## CL 76:9

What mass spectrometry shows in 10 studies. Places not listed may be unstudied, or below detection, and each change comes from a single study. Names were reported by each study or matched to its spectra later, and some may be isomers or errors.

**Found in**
kidney (Mus musculus) | 2 studies
skeletal muscle (Mus musculus) | 2 studies
GSC 8-11 cells (Homo sapiens) | 1 study
BT-549 cells (Homo sapiens) | 1 study
HT-1080 cells (Homo sapiens) | 1 study
blood plasma (Mus musculus) | 1 study
retina (Mus musculus) | 1 study
sciatic nerve (Mus musculus) | 1 study
epididymal adipose tissue (Mus musculus) | 1 study
cerebral cortex (Mus musculus) | 1 study
distal colon (Rattus norvegicus) | 1 study
colon (Rattus norvegicus) | 1 study
intestinal neoplasm (Rattus norvegicus) | 1 study

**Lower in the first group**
fish oil vs control — colon of rats — 2.8x (n=3)